FAM13B (Protein FAM13B), Homo sapiens

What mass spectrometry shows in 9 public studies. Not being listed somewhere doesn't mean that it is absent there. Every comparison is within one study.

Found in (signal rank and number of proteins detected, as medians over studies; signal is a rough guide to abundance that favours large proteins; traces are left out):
* H9 embryonic stem cells — rank 2300 of 4600 (1 study)

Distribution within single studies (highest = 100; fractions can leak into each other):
* BT-20 cells 100, HCC38 cells 84, CAL-51 cells 72, MDA-MB-157 cells 68, down to HCC1143 cells 40
* MDA-MB-468 cells 100, HCC2157 cells 80, BT-549 cells 68, SUM185PE cells 67, down to HCC1937 cells 47

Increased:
* doxycycline-induced SPG7 E409Q vs uninduced (DMSO), in human HEK cells with inducible His-tagged SPG7: 2.4-fold (n=5)
* differentiation for 10 days vs undifferentiated, wild type, in human SH-SY5Y neuroblastoma cells: quantified only in WT differentiated 10 (n=3)

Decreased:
* H1N1 (MOI 5, 48 h) vs mock infection, in human iPSC-derived (KOLF2.1J) neurons differentiated for 21 days: quantified only in mock 48 h (n=3)
* WEHI-092 (6 h) vs DMSO, in human MDA-MB-231 breast cancer cells: quantified only in control 6 h (n=5)

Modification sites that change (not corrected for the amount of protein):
* S760 phosphorylation (Q9NYF5): 10% serum (10 min) vs untreated, in human HaCaT cells: 34-fold lower (n=4)
* S760 phosphorylation (Q9NYF5): Salmonella infection (30 min) vs uninfected, in human HCT116 cells: 1.7-fold lower (n=3)